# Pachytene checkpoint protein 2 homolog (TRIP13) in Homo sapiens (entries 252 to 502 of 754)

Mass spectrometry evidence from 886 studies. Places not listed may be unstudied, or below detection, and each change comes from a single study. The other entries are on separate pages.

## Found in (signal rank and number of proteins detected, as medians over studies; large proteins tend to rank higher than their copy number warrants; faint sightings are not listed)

* HFFF2 cells (Homo sapiens with Human betaherpesvirus 5): #2100 of 6800 (1 study)
* UT-7 cells: #1900 of 5900 (1 study)
* pluripotent stem cells: #1900 of 5600 (1 study)
* MDA-MB-415 cells: #1600 of 4000 (1 study)
* SET-2 cells: #2000 of 5900 (1 study)
* PL-21 cells: #1900 of 5700 (1 study)
* colon cancer cells: #2000 of 6100 (1 study)
* placenta barrier model: #2200 of 7000 (1 study)
* PL45 cells: #1300 of 2500 (1 study)
* HUVEC: #2100 of 6500 (5 studies, 1500 to 3000)
* RD cells (Homo sapiens with Enterovirus A71): #1300 of 2600 (1 study)
* luminal progenitor cells: #2000 of 5800 (1 study)
* liver sinusoidal endothelial cells: #2200 of 6800 (1 study)
* JSQ-3 cells: #1500 of 3300 (1 study)
* HFE cells: #1100 of 1700 (1 study)
* U937 cells: #2000 of 5800 (5 studies, 1300 to 2300)
* HPAC cells: #1300 of 2400 (3 studies, 1000 to 1300)
* ML-2 cells: #2000 of 5800 (1 study)
* fibroblasts (Homo sapiens with human cytomegalovirus): #2200 of 6600 (1 study)
* OVCAR-8 cells: #2100 of 6300 (2 studies, 2000 to 2300)
* BE(2)-C cells: #2000 of 5400 (2 studies, 1900 to 2100)
* Huh7 xenograft tumor (Homo sapiens with Mus musculus): #1800 of 4400 (1 study)
* osteosarcoma cells: #2200 of 7100 (1 study)
* NCI-H292 cells: #1200 of 2000 (1 study)
* pancreatic cancer cells: #2100 of 6300 (3 studies, 1600 to 2600)
* NALM-6 cells: #2400 of 8100 (1 study)
* fibroblasts: #2000 of 5700 (6 studies, 1400 to 4600)
* Calu-3 cells (Homo sapiens with Severe acute respiratory syndrome coronavirus 2): #2300 of 7400 (3 studies, 2000 to 3200)
* T cells: #1600 of 3700 (4 studies, 1500 to 2400)
* umbilical vein endothelial cells: #2000 of 5600 (4 studies, 1200 to 2500)
* HEL92.1.7 cells: #2100 of 5800 (1 study)
* MDA-MB-231 cells: #1900 of 5100 (27 studies, middle half 1600 to 2500)
* DLD-1 cells: #1800 of 4200 (8 studies, middle half 1500 to 1900)
* glioblastoma cells: #2000 of 5400 (4 studies, 1500 to 3400)
* CD8+ CAR-T cells: #2200 of 6400 (1 study)
* MCF-7 cells: #1900 of 4800 (28 studies, middle half 1500 to 2200)
* iPSC-derived myoblasts: #2100 of 5700 (1 study)
* cancer cell lines: #2300 of 6900 (2 studies, 1700 to 2800)
* Ramos cells: #1800 of 4500 (5 studies, 1500 to 2600)
* dental pulp stem cells: #1800 of 4400 (1 study)
* giant cell tumor of bone cells: #2300 of 7000 (1 study)
* dermal fibroblasts: #2100 of 5800 (5 studies, 1700 to 3400)
* mammary epithelial and breast cancer cell lines: #1800 of 4300 (1 study)
* CCRF-CEM cells: #1700 of 3600 (1 study)
* SU.86.86 cells: #2500 of 7900 (1 study)
* Burkitt lymphoma tumor: #1900 of 4900 (1 study)
* WPMY-1 cells: #1500 of 3100 (1 study)
* SUIT-2 cells: #1300 of 2300 (2 studies, 1100 to 1600)
* NBL-S cells: #1700 of 3900 (1 study)
* SUP-T1 cells: #1600 of 3100 (1 study)
* embryoid bodies: #2400 of 7200 (1 study)
* telencephalic organoids: #2200 of 5900 (1 study)
* dermal lymphatic endothelial cells: #1900 of 4600 (1 study)
* GP2d cells: #2200 of 6200 (1 study)
* KG-1a cells: #2200 of 6000 (1 study)
* olfactory neuroepithelial cells: #1500 of 2900 (1 study)
* NCI-H838 cells: #1600 of 3100 (1 study)
* HFF-1 cells: #2100 of 5400 (3 studies, 2000 to 2600)
* kidney endothelial cells: #2600 of 8500 (1 study)
* DAOY cells: #2200 of 5900 (2 studies, 1100 to 3300)
* OCI-AML5 cells: #2200 of 5900 (1 study)
* SIG-M5 cells: #2200 of 5800 (1 study)
* PEER cells: #1700 of 3400 (1 study)
* HEL cells: #2100 of 5500 (1 study)
* AsPC-1 cells: #2100 of 5300 (2 studies, 1800 to 2400)
* Kasumi-1 cells: #1900 of 4500 (3 studies, 1100 to 2300)
* IMR-32 cells: #1600 of 3200 (1 study)
* NT2-D1 cells: #2000 of 4800 (1 study)
* HD-MB03 cells: #1900 of 4300 (2 studies, 1900 to 2000)
* Hep3B2.1-7 cells: #2400 of 6600 (1 study)
* JeKo-1 cells: #2200 of 5500 (1 study)
* RPTEC/TERT1 cells: #1700 of 3300 (2 studies, 1400 to 1900)
* gastric cancer cell lines: #2500 of 7500 (1 study)
* HEK293T cells (Homo sapiens with Severe acute respiratory syndrome coronavirus 2): #2100 of 5200 (1 study)
* KARPAS-45 cells: #1700 of 3400 (1 study)
* RKO cells: #2200 of 5600 (8 studies, middle half 1700 to 2600)
* SQ20B cells: #1700 of 3200 (1 study)
* differentiated neural progenitor cells: #2300 of 5900 (1 study)
* blastocyst: #2300 of 5800 (1 study)
* LOUCY cells: #1800 of 3600 (1 study)
* lentoid bodies: #2800 of 8700 (1 study)
* lung endothelial cells: #2700 of 8500 (1 study)
* P12-ICHIKAWA cells: #1700 of 3300 (1 study)
* iPSC-derived cardiomyocyte differentiation culture: #2000 of 4400 (1 study)
* B-ALL cells: #1300 of 1800 (1 study)
* aortic endothelial cells: #2300 of 6100 (2 studies, 2300 to 2400)
* MEL202 R625G-DEG cells: #2700 of 7900 (1 study)
* TT cells: #2700 of 8100 (1 study)
* A549 cells (Homo sapiens with Severe acute respiratory syndrome coronavirus 2): #1900 of 4100 (4 studies, 1100 to 2500)
* SK-BR-3 cells: #2200 of 5600 (3 studies, 1300 to 3600)
* RPE1 cells: #2000 of 4600 (3 studies, 1600 to 3300)
* HPAF-II cells: #2100 of 4900 (1 study)
* AMO-1 cells: #2200 of 5300 (1 study)
* OCI-Ly1 cells: #2700 of 7900 (1 study)
* H4 cells: #2200 of 5100 (1 study)
* HFFF2 cells: #2500 of 6700 (1 study)
* LS174T cells: #2100 of 4700 (2 studies, 1800 to 2400)
* Huh7 cells: #2700 of 7600 (7 studies, 720 to 3200)
* ALL-SIL cells: #1800 of 3300 (1 study)
* melanoma: #2600 of 7400 (2 studies, 1100 to 4200)
* MEG-01 cells: #2600 of 7300 (2 studies, 1200 to 4100)
* TIG-3 cells: #2500 of 6700 (1 study)
* HPB-ALL cells: #1800 of 3200 (1 study)
* embryonic stem cells: #2600 of 7200 (5 studies, 1900 to 3100)
* head and neck squamous cell carcinoma tumor: #3000 of 9200 (1 study)
* SK-MEL-2 cells: #2500 of 6600 (1 study)
* Huh7 cells (Homo sapiens with Severe acute respiratory syndrome coronavirus 2): #2400 of 5900 (2 studies, 2300 to 2500)
* SD-1 cells: #2400 of 5700 (1 study)
* bone marrow mesenchymal stem cells: #2700 of 7100 (1 study)
* THP-1 cells (Homo sapiens with Mycobacterium marinum): #1800 of 3100 (1 study)
* HFF-1 cells (Homo sapiens with Human betaherpesvirus 5): #2300 of 5100 (1 study)
* HSMM-C3 cells: #2000 of 4100 (1 study)
* hematopoietic stem cells: #1900 of 3500 (1 study)
* SF188 cells: #1700 of 2800 (1 study)
* CHME3 cells: #2000 of 3800 (1 study)
* colorectal cancer organoids: #2600 of 6300 (2 studies, 2000 to 3200)
* KGN cells: #2200 of 4600 (2 studies, 1900 to 2500)
* KBM-7 cells: #2900 of 7500 (1 study)
* HFFF-TERT fibroblasts: #2700 of 6900 (2 studies, 1700 to 3800)
* adipose-derived stem cells: #1800 of 3100 (1 study)
* HFFF-TERT fibroblasts (Homo sapiens with Vaccinia virus): #2800 of 6900 (2 studies, 1800 to 3700)
* 92-1 cells: #1800 of 2900 (1 study)
* lung: #3100 of 8800 (3 studies, 2900 to 6100)
* iPS cells: #2200 of 4300 (3 studies, 1600 to 2200)
* Huh7 cells (Homo sapiens with SARS coronavirus): #2700 of 6500 (1 study)
* blood platelets: #2100 of 4100 (1 study)
* Calu-3 cells: #2900 of 7400 (2 studies, 2600 to 3200)
* cortical organoids: #1900 of 3400 (1 study)
* skin fibroblasts: #2200 of 4400 (7 studies, 1500 to 4900)
* SW48 cells: #1900 of 3400 (1 study)
* T-ALL cells: #2900 of 7500 (1 study)
* rectal cancer: #2100 of 4000 (1 study)
* HSB-2 cells: #2000 of 3300 (1 study)
* Huh7 cells (Homo sapiens with MERS coronavirus): #2800 of 6900 (1 study)
* Capan-2 cells: #2400 of 4900 (1 study)
* NCI-H23 cells: #2500 of 5400 (2 studies, 1500 to 3500)
* cerebral organoids: #2900 of 7200 (4 studies, 2100 to 4100)
* EOL-1 cells: #2600 of 5900 (1 study)
* astrocytes: #2000 of 3200 (2 studies, 1100 to 2800)
* mobilized peripheral blood CD34+ cells: #3100 of 8300 (1 study)
* mammary xenograft tumor (Homo sapiens with Mus musculus): #3100 of 8100 (1 study)
* ACH-3P cells: #1800 of 2600 (1 study)
* cardiac endothelial cells: #3200 of 8400 (1 study)
* prostate cancer cells: #3200 of 8400 (2 studies, 1700 to 4700)
* iPSC-derived astrocytes (Homo sapiens with JC polyomavirus): #3000 of 7600 (1 study)
* patient-derived tumoroids: #2900 of 6600 (1 study)
* cultured breast cell line: #2900 of 6900 (1 study)
* cancer-associated fibroblasts: #2900 of 6700 (2 studies, 2500 to 3300)
* H9 embryonic stem cells: #2400 of 4600 (1 study)
* activated CD4+ T cells: #2100 of 3400 (1 study)
* MRC-5 cells: #2500 of 4700 (2 studies, 1700 to 3200)
* colon organoids: #2600 of 5400 (2 studies, 2300 to 3000)
* SK-N-SH cells (Homo sapiens with Japanese encephalitis virus): #2000 of 3200 (1 study)
* RS4;11 cells: #2800 of 5800 (1 study)
* neural progenitor cells: #2900 of 6500 (2 studies, 2500 to 3400)
* microglia: #3100 of 7200 (1 study)
* vertebra bone marrow: #2700 of 5400 (1 study)
* MOLT-16 cells: #2100 of 3400 (1 study)
* HBEC3-KT cells: #2500 of 4600 (1 study)
* SK-N-SH cells (Homo sapiens with West Nile virus): #2100 of 3200 (1 study)
* iPSC-derived podocytes: #2200 of 3400 (1 study)
* DKFZ-BT40 cells: #2800 of 5600 (1 study)
* ARPE-19 cells: #3000 of 6600 (2 studies)
* renal proximal tubular epithelial cells (Homo sapiens with BK polyomavirus): #3200 of 7500 (1 study)
* Ishikawa cells: #2700 of 5400 (2 studies, 2200 to 3200)
* MCF7 and T47D cells: #3300 of 7400 (1 study)
* HepG2 cells: #3000 of 6300 (18 studies, middle half 2000 to 3300)
* liver endothelial cells: #3500 of 8400 (1 study)
* renal proximal tubular epithelial cells: #3300 of 7500 (1 study)
* OCI-AML2 cells: #2800 of 5200 (2 studies, 2600 to 3000)
* diffuse intrinsic pontine glioma cells: #2500 of 4100 (1 study)
* SCC13 cells: #2600 of 4400 (1 study)
* KM12C cells: #3200 of 6800 (1 study)
* osteoblasts: #3300 of 7100 (1 study)
* iPSC-derived neural cells: #3500 of 8300 (1 study)
* UPMM3 cells: #2200 of 3200 (1 study)
* KM12SM cells: #3200 of 6700 (1 study)
* HK-2 cells (Homo sapiens with Severe acute respiratory syndrome coronavirus 2): #2600 of 4300 (1 study)
* bone marrow plasma cells: #3000 of 5900 (1 study)
* CD4+ T cells: #3400 of 7700 (2 studies, 1700 to 5200)
* CuFi-5 cells: #2400 of 3700 (1 study)
* NCI-H929 cells: #3600 of 8500 (1 study)
* intracellular in epithelial cells (Pseudomonas aeruginosa with Homo sapiens): #2600 of 4200 (1 study)
* LNCaP AI cells: #3300 of 6700 (1 study)
* medulloblastoma: #3400 of 7200 (1 study)
* THP-1 macrophages: #3000 of 5500 (4 studies, 2200 to 3500)
* iPSC-derived neuronal cells: #3500 of 7600 (1 study)
* bone marrow mesenchymal progenitor cells: #2300 of 3500 (1 study)
* myotubes: #2800 of 4800 (1 study)
* enteroids: #3200 of 6300 (1 study)
* LS1034 cells: #3600 of 7900 (1 study)
* HFFF-TERT fibroblasts (Homo sapiens with Human betaherpesvirus 5): #3600 of 7800 (1 study)
* induced neurons: #3500 of 7600 (3 studies, 3000 to 4400)
* limbal epithelial stem cells: #2600 of 4100 (1 study)
* MRC-5 cells (Homo sapiens with Simian adenovirus Y25 with Severe acute respiratory syndrome coronavirus 2): #3100 of 5900 (1 study)
* SK-HEP-1 cells: #2500 of 3600 (1 study)
* ERα-CALUX cells: #2800 of 4700 (1 study)
* meibomian gland carcinoma cells: #2500 of 3800 (1 study)
* iPSC-derived cardiomyocytes: #3400 of 6500 (3 studies, 2600 to 4500)
* ovarian tumor: #3800 of 8100 (2 studies, 3200 to 4300)
* jejunal enteroids: #3400 of 6700 (1 study)
* VCaP cells: #3300 of 6300 (2 studies, 3300 to 3400)
* TEX cells: #3500 of 6800 (1 study)
* lung tumor: #3500 of 6800 (2 studies, 2800 to 4200)
* pelvis bone marrow: #3100 of 5500 (1 study)
* BeWo b30 cells: #2700 of 4000 (1 study)
* ChiPS4 cells: #2600 of 3900 (1 study)
* MKL-1 cells (Homo sapiens with Merkel cell polyomavirus): #2700 of 3900 (1 study)
* pelvis: #3200 of 5400 (1 study)
* PEO1 cells: #3400 of 6300 (1 study)
* breast: #3300 of 5900 (1 study)
* BT40 cells: #2900 of 4600 (1 study)
* MM6 cells: #3300 of 5900 (1 study)
* skull: #3100 of 5100 (1 study)
* mesangial cells: #3600 of 6800 (1 study)
* peripheral blood mononuclear cells: #3400 of 6100 (2 studies, 3400 to 3500)
* mesenchymal stem cells: #3700 of 6900 (2 studies, 3400 to 3900)
* kidney tubular epithelial cells: #4200 of 9200 (1 study)
* lung microvascular endothelial cells: #3000 of 4600 (1 study)
* HepAD38 cells: #2900 of 4400 (1 study)
* bronchial epithelial cells (Homo sapiens with Severe acute respiratory syndrome coronavirus 2): #3300 of 5400 (1 study)
* urothelial cells: #3900 of 7500 (1 study)
* Mono-Mac-6 cells: #3500 of 6000 (1 study)
* leukemic stem/progenitor cells: #4000 of 7800 (1 study)
* urothelial cells (Homo sapiens with BK polyomavirus): #3900 of 7500 (1 study)
* iPSC-derived neurons: #3900 of 7500 (4 studies, 2800 to 5500)
* vertebra: #3400 of 5700 (1 study)
* cardiac organoids: #3700 of 6600 (1 study)
* bronchial epithelial cells: #3400 of 5500 (1 study)
* intestinal organoid monolayers (Homo sapiens with microbial community): #3700 of 6300 (1 study)
* blood neutrophils: #3100 of 4500 (2 studies, 2800 to 3500)
* K029A cells: #3800 of 6600 (1 study)
* blood outgrowth endothelial cells: #4200 of 8300 (1 study)
* MD55A3 cells: #4100 of 7700 (1 study)
* iPSC-derived astrocytes: #3900 of 6900 (2 studies, 3800 to 4000)
* skin organoid epidermis: #4000 of 7100 (1 study)
* prostate cancer organoids: #4000 of 7100 (1 study)
* OV231 cells: #4000 of 7200 (1 study)
* bronchial epithelial cells (Homo sapiens with Severe acute respiratory syndrome-related coronavirus): #3500 of 5400 (1 study)
* AGS cells: #3500 of 5300 (3 studies, 3200 to 3500)
* organotypic epidermis: #3900 of 6700 (1 study)
* iPSC-derived endothelial cells: #3900 of 6700 (1 study)
* KM12L4a cells: #3600 of 5600 (1 study)
* DKFZ-BT66 cells: #3600 of 5700 (1 study)
* neutrophils: #3400 of 5000 (1 study)
* colorectal tumor: #4400 of 8000 (2 studies, 2800 to 6000)
* endothelial colony forming cells: #4500 of 8300 (1 study)
* peripheral blood leukemia cells: #3700 of 5800 (1 study)
* CD34+ hematopoietic stem/progenitor cells: #4100 of 7000 (1 study)
* proximal tubular epithelial cells: #4100 of 6400 (1 study)
* tumor: #4100 of 6200 (1 study)